## Cage1 – Cancer-associated gene 1 protein homolog, Mus musculus

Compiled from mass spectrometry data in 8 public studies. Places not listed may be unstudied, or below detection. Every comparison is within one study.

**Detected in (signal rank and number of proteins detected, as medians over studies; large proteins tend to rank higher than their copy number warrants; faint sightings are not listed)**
* testis | rank 2600 of 7200 (2 studies, 2200 to 2900)
* round spermatids | rank 2700 of 6100 (2 studies, 2300 to 3100)
* striatum | rank 3100 of 7800 (1 study)
* spermatogonia | rank 5000 of 7300 (1 study)

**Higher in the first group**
* round spermatids vs late diplotene spermatocytes, in sorted male germ cells from mouse testis: 1.6× (n=3)
* early diplotene vs late pachytene spermatocytes, in sorted male germ cells from mouse testis: 2.6× (n=3)

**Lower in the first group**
* Mov10l1 conditional knockout vs littermate control, in testes of adult mice: 1.9× (n=5)
* NHWD870 (4 mg/kg, 3 weeks) vs untreated, in testis of six-week-old male C57 mice: 1.7× (n=3)

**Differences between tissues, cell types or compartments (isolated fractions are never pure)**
* kidney vs liver, ZT7, in Mus musculus nuclear extract: 2.6× lower (n=3)
* lung vs liver, ZT7, in Mus musculus nuclear extract: 1.7× lower (n=3)